HRG Histidine-rich glycoprotein, Oryctolagus cuniculus [Q28640]

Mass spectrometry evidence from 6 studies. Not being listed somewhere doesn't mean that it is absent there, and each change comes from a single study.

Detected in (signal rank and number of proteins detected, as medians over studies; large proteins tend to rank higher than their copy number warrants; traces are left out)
• liver (Oryctolagus cuniculus with Rabbit haemorrhagic disease virus)  #75 of 1200 (1 study)
• heart left ventricle  #150 of 4300 (1 study)
• liver  #160 of 800 (3 studies, 15 to 170)
• seminal plasma  #230 of 460 (1 study)

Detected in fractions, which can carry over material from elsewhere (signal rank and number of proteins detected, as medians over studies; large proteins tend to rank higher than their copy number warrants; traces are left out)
• blood serum, depleted of abundant proteins  #7 of 310 (1 study)
• blood serum, depleted of abundant proteins (Oryctolagus cuniculus with Schistosoma japonicum)  #13 of 280 (1 study)

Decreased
• serum of New Zealand rabbits depleted of albumin and IgG | 6 weeks after Schistosoma japonicum infection vs before infection | 3.7× (n=3, technical repeats)